## Chlorocebus sabaeus HSPA9, Heat shock protein family A (Hsp70) member 9 [A0A0D9RKY9]

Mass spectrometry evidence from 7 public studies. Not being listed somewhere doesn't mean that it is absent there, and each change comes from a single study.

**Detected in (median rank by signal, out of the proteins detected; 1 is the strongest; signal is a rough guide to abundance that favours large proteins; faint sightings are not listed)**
Vero E6 cells; #27 of 5100 (2 studies, 13 to 41)
COS-7 cells; #59 of 7900 (1 study)
Vero E6 cells (Chlorocebus sabaeus with Severe acute respiratory syndrome coronavirus 2); #36 of 2900 (6 studies, 14 to 66)